5577552, Glyco_hydro_19_cat domain-containing protein, Aedes aegypti

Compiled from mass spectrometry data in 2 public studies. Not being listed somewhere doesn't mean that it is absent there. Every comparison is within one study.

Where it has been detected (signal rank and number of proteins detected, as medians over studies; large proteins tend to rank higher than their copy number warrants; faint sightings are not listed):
- Aag-2 cells (Aedes aegypti with Chikungunya virus): rank 170 of 1300 (1 study)
- Aag-2 cells: rank 210 of 1400 (1 study)
- testis (Aedes aegypti with Wolbachia pipientis): rank 1200 of 2400 (1 study)

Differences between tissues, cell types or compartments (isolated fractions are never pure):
- Aedes aegypti; early embryo vs testis: quantified only in testis (n=3)